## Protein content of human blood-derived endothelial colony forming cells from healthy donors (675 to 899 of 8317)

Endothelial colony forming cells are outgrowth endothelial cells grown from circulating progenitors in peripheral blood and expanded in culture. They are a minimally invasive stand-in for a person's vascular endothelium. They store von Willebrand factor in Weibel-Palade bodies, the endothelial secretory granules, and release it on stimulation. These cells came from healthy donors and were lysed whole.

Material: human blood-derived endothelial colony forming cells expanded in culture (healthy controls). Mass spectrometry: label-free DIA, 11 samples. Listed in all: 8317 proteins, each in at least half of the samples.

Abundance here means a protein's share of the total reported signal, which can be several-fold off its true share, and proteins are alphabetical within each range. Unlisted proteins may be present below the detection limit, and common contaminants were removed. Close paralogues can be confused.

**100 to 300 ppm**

| gene name | protein name |
| --- | --- |
| ABCB7 | Iron-sulfur clusters transporter ABCB7, mitochondrial |
| ACAT1 | Acetyl-CoA acetyltransferase, mitochondrial |
| ACO2 | Aconitate hydratase, mitochondrial |
| ACP1 | Low molecular weight phosphotyrosine protein phosphatase |
| ACTR1A | Alpha-centractin |
| ACTR1B/ACTR1A | Beta-centractin |
| ADAR | Double-stranded RNA-specific adenosine deaminase |
| ADH5 | Alcohol dehydrogenase class-3 |
| ADRM1 | Proteasomal ubiquitin receptor ADRM1 |
| AHNAK2 | Protein AHNAK2 |
| AIMP2 | Aminoacyl tRNA synthase complex-interacting multifunctional protein 2 |
| ALDH18A1 | Delta-1-pyrroline-5-carboxylate synthase |
| ANXA3 | Annexin A3 |
| AP2A1 | AP-2 complex subunit alpha-1 |
| AP2B1 | AP-2 complex subunit beta |
| AP2S1 | AP-2 complex subunit sigma |
| APMAP | Adipocyte plasma membrane-associated protein |
| APP | Amyloid-beta precursor protein |
| ARPC5L | Actin-related protein 2/3 complex subunit 5-like protein |
| ATIC | Bifunctional purine biosynthesis protein ATIC |
| ATP2A2 | Sarcoplasmic/endoplasmic reticulum calcium ATPase 2 |
| ATP5F1D | ATP synthase F(1) complex subunit delta, mitochondrial |
| ATP5PB | ATP synthase peripheral stalk subunit b, mitochondrial |
| ATP6V0D1 | V-type proton ATPase subunit d 1 |
| ATP6V1A | V-type proton ATPase catalytic subunit A |
| ATP6V1B2 | V-type proton ATPase subunit B, brain isoform |
| B2M | Beta-2-microglobulin |
| BLMH | Bleomycin hydrolase |
| BZW1 | eIF5-mimic protein 2 |
| CAD | Multifunctional protein CAD |
| CAPN1 | Calpain-1 catalytic subunit |
| CAPRIN1 | Caprin-1 |
| CAST | Calpastatin |
| CD55 | Complement decay-accelerating factor |
| CD99 | CD99 antigen |
| CDH13 | Cadherin-13 |
| CDV3 | Protein CDV3 homolog |
| CNPY2 | Protein canopy homolog 2 |
| COLGALT1 | Procollagen galactosyltransferase 1 |
| COPG1 | Coatomer subunit gamma-1 |
| CORO1B | Coronin-1B |
| COX6B1 | Cytochrome c oxidase subunit 6B1 |
| COX7A2 | Cytochrome c oxidase subunit 7A2, mitochondrial |
| CPT1A | Carnitine O-palmitoyltransferase 1, liver isoform |
| CRYBG1 | Beta/gamma crystallin domain-containing protein 1 |
| CYC1 | Cytochrome c1, heme protein, mitochondrial |
| DCTN2 | Dynactin subunit 2 |
| DDAH1 | N(G),N(G)-dimethylarginine dimethylaminohydrolase 1 |
| DDAH2 | Putative hydrolase DDAH2 |
| DDX1 | ATP-dependent RNA helicase DDX1 |
| DDX39B | Spliceosome RNA helicase DDX39B |
| DLST | Dihydrolipoyllysine-residue succinyltransferase component of 2-oxoglutarate dehydrogenase complex, mitochondrial |
| DNM1L | Dynamin-1-like protein |
| EFHD2 | EF-hand domain-containing protein D2 |
| EIF2S2 | Eukaryotic translation initiation factor 2 subunit 2 |
| EIF2S3 | Eukaryotic translation initiation factor 2 subunit 3 |
| EIF3A | Eukaryotic translation initiation factor 3 subunit A |
| EIF3C | Eukaryotic translation initiation factor 3 subunit C |
| EIF3E | Eukaryotic translation initiation factor 3 subunit E |
| EIF3H | Eukaryotic translation initiation factor 3 subunit H |
| EIF3K | Eukaryotic translation initiation factor 3 subunit K |
| EIF4B | Eukaryotic translation initiation factor 4B |
| EIF4G1 | Eukaryotic translation initiation factor 4 gamma 1 |
| EPRS1 | Bifunctional glutamate/proline--tRNA ligase |
| ERH | Enhancer of rudimentary homolog |
| ESYT1 | Extended synaptotagmin-1 |
| EWSR1 | RNA-binding protein EWS |
| FABP4 | Fatty acid-binding protein, adipocyte |
| FASN | Fatty acid synthase |
| FBLIM1 | Filamin-binding LIM protein 1 |
| FBXO22 | F-box only protein 22 |
| FDXR | NADPH:adrenodoxin oxidoreductase, mitochondrial |
| FUBP3 | Far upstream element-binding protein 3 |
| GARS1 | Glycine--tRNA ligase |
| GBE1 | 1,4-alpha-glucan-branching enzyme |
| GLRX | Glutaredoxin-1 |
| GLRX3 | Glutaredoxin-3 |
| GNB1 | Guanine nucleotide-binding protein G(I)/G(S)/G(T) subunit beta-1 |
| GNB2 | Guanine nucleotide-binding protein G(I)/G(S)/G(T) subunit beta-2 |
| GTF3C1 | General transcription factor 3C polypeptide 1 |
| HDLBP | Vigilin |
| HLA-C | HLA class I histocompatibility antigen, C alpha chain |
| HMOX1 | Heme oxygenase 1 |
| HNRNPH1 | Heterogeneous nuclear ribonucleoprotein H |
| HNRNPH3 | Heterogeneous nuclear ribonucleoprotein H3 |
| HNRNPR | Heterogeneous nuclear ribonucleoprotein R |
| HNRNPUL2 | Heterogeneous nuclear ribonucleoprotein U-like protein 2 |
| HP1BP3 | Heterochromatin protein 1-binding protein 3 |
| HSD17B10 | 3-hydroxyacyl-CoA dehydrogenase type-2 |
| IARS1 | Isoleucine--tRNA ligase, cytoplasmic |
| IDH2 | Isocitrate dehydrogenase [NADP], mitochondrial |
| IGF2BP3 | Insulin-like growth factor 2 mRNA-binding protein 3 |
| IKBIP | Inhibitor of nuclear factor kappa-B kinase-interacting protein |
| ILK | Scaffold protein ILK |
| IMMT | MICOS complex subunit MIC60 |
| ITGA2 | Integrin alpha-2 |
| ITGAV | Integrin alpha-V |
| KARS1 | Lysine--tRNA ligase |
| LPP | Lipoma-preferred partner |
| LRPPRC | Leucine-rich PPR motif-containing protein, mitochondrial |
| LSM4 | U6 snRNA-associated Sm-like protein LSm4 |
| LXN | Latexin |
| LYPLA2 | Acyl-protein thioesterase 2 |
| MAT2A | S-adenosylmethionine synthase isoform type-2 |
| MAT2B | Methionine adenosyltransferase 2 subunit beta |
| MBNL2/MBNL1 | Muscleblind-like protein 2 |
| MGP | Matrix Gla protein |
| MGST3 | Glutathione S-transferase 3, mitochondrial |
| MIPEP | Mitochondrial intermediate peptidase |
| MMP14 | Matrix metalloproteinase-14 |
| MMRN2 | Multimerin-2 |
| MOGS | Mannosyl-oligosaccharide glucosidase |
| MRPL9 | Large ribosomal subunit protein bL9m |
| MT2A/MT1E/MT1G/… | Metallothionein-2 |
| MTCH2 | Mitochondrial carrier homolog 2 |
| MYH14 | Myosin-14 |
| MYO6 | Unconventional myosin-VI |
| NARS1 | Asparagine--tRNA ligase, cytoplasmic |
| NASP | Nuclear autoantigenic sperm protein |
| NECAP2 | Adaptin ear-binding coat-associated protein 2 |
| NIPSNAP3A | Protein NipSnap homolog 3A |
| NNMT | Nicotinamide N-methyltransferase |
| NUCKS1 | Nuclear ubiquitous casein and cyclin-dependent kinase substrate 1 |
| NUDC | Nuclear migration protein nudC |
| NUDT21 | Cleavage and polyadenylation specificity factor subunit 5 |
| NUP42 | Nucleoporin NUP42 |
| OTUB1 | Ubiquitin thioesterase OTUB1 |
| PA2G4 | Proliferation-associated protein 2G4 |
| PALM2AKAP2 | PALM2-AKAP2 fusion protein |
| PCBD1 | Pterin-4-alpha-carbinolamine dehydratase |
| PCNA | Proliferating cell nuclear antigen |
| PDCD5 | Programmed cell death protein 5 |
| PDCD6 | Programmed cell death protein 6 |
| PDCD6IP | Programmed cell death 6-interacting protein |
| PDK3 | [Pyruvate dehydrogenase (acetyl-transferring)] kinase isozyme 3, mitochondrial |
| PEA15 | Astrocytic phosphoprotein PEA-15 |
| PEPD | Xaa-Pro dipeptidase |
| PFDN6 | Prefoldin subunit 6 |
| PFKL | ATP-dependent 6-phosphofructokinase, liver type |
| PGRMC1 | Membrane-associated progesterone receptor component 1 |
| PLBD2 | Putative phospholipase B-like 2 |
| PLD3 | 5'-3' exonuclease PLD3 |
| PLOD1 | Procollagen-lysine,2-oxoglutarate 5-dioxygenase 1 |
| PPM1F | Protein phosphatase 1F |
| PPP1CA | Serine/threonine-protein phosphatase PP1-alpha catalytic subunit |
| PPP1CC/PPP1CA/PPP1CB | Serine/threonine-protein phosphatase PP1-gamma catalytic subunit |
| PRKAR1A | cAMP-dependent protein kinase type I-alpha regulatory subunit |
| PSMA2 | Proteasome subunit alpha type-2 |
| PSMA3 | Proteasome subunit alpha type-3 |
| PSMA4 | Proteasome subunit alpha type-4 |
| PSMB7 | Proteasome subunit beta type-7 |
| PSMC1 | 26S proteasome regulatory subunit 4 |
| PSMD11 | 26S proteasome non-ATPase regulatory subunit 11 |
| PSMD12 | 26S proteasome non-ATPase regulatory subunit 12 |
| PSMD2 | 26S proteasome non-ATPase regulatory subunit 2 |
| PSMD3 | 26S proteasome non-ATPase regulatory subunit 3 |
| PSMD6 | 26S proteasome non-ATPase regulatory subunit 6 |
| PSMD7 | 26S proteasome non-ATPase regulatory subunit 7 |
| PSMD8 | 26S proteasome non-ATPase regulatory subunit 8 |
| QARS1 | Glutamine--tRNA ligase |
| RAB11B | Ras-related protein Rab-11B |
| RAB1B | Ras-related protein Rab-1B |
| RAB6A | Ras-related protein Rab-6A |
| RALY | RNA-binding protein Raly |
| RASIP1 | Ras-interacting protein 1 |
| RBM3 | RNA-binding protein 3 |
| RCC1 | Regulator of chromosome condensation |
| RCN3 | Reticulocalbin-3 |
| RECQL | ATP-dependent DNA helicase Q1 |
| RPL36AL | Ribosomal protein eL42-like |
| RPL9 | Large ribosomal subunit protein uL6 |
| RPN2 | Dolichyl-diphosphooligosaccharide--protein glycosyltransferase subunit 2 |
| RPS26 | Small ribosomal subunit protein eS26 |
| RPS29 | Small ribosomal subunit protein uS14 |
| RTN3 | Reticulon-3 |
| RUVBL1 | RuvB-like 1 |
| RUVBL2 | RuvB-like 2 |
| S100A16 | Protein S100-A16 |
| SAP18 | Histone deacetylase complex subunit SAP18 |
| SARS1 | Serine--tRNA ligase, cytoplasmic |
| SDCBP | Syntenin-1 |
| SDHB | Succinate dehydrogenase [ubiquinone] iron-sulfur subunit, mitochondrial |
| SEC11A | Signal peptidase complex catalytic subunit SEC11A |
| SEC13 | Protein SEC13 homolog |
| SEC24C | Protein transport protein Sec24C |
| SEC31A | Protein transport protein Sec31A |
| SF3B3 | Splicing factor 3B subunit 3 |
| SFXN1 | Sideroflexin-1 |
| SFXN3 | Sideroflexin-3 |
| SGSH | N-sulphoglucosamine sulphohydrolase |
| SH3BGRL | Adapter SH3BGRL |
| SKP1 | S-phase kinase-associated protein 1 |
| SLC25A24 | Mitochondrial adenyl nucleotide antiporter SLC25A24 |
| SNCA | Alpha-synuclein |
| SNRPGP15/SNRPG | Putative small nuclear ribonucleoprotein G-like protein 15 |
| SNTB2 | Beta-2-syntrophin |
| SOD2 | Superoxide dismutase [Mn], mitochondrial |
| SPCS3 | Signal peptidase complex subunit 3 |
| SQOR | Sulfide:quinone oxidoreductase, mitochondrial |
| SRP14 | Signal recognition particle 14 kDa protein |
| SSB | Lupus La protein |
| SSR4 | Translocon-associated protein subunit delta |
| STAT1 | Signal transducer and activator of transcription 1-alpha/beta |
| STX12 | Syntaxin-12 |
| SUGT1 | Protein SGT1 homolog |
| SUMO1 | Small ubiquitin-related modifier 1 |
| TAX1BP3 | Tax1-binding protein 3 |
| TMA7 | Translation machinery-associated protein 7 |
| TMED10 | Transmembrane emp24 domain-containing protein 10 |
| TMED9 | Transmembrane emp24 domain-containing protein 9 |
| TMEM43 | Transmembrane protein 43 |
| TMOD3 | Tropomodulin-3 |
| TOMM22 | Mitochondrial import receptor subunit TOM22 homolog |
| TOR1AIP1 | Torsin-1A-interacting protein 1 |
| TPM1 | Tropomyosin alpha-1 chain |
| TRIM33 | E3 ubiquitin-protein ligase TRIM33 |
| UFD1 | Ubiquitin recognition factor in ER-associated degradation protein 1 |
| UGP2 | UTP--glucose-1-phosphate uridylyltransferase |
| VARS1 | Valine--tRNA ligase |
| VASP | Vasodilator-stimulated phosphoprotein |
| VDAC3 | Non-selective voltage-gated ion channel VDAC3 |
| VPS35 | Vacuolar protein sorting-associated protein 35 |
| VTA1 | Vacuolar protein sorting-associated protein VTA1 homolog |
| YBX1 | Y-box-binding protein 1 |
| YBX3 | Y-box-binding protein 3 |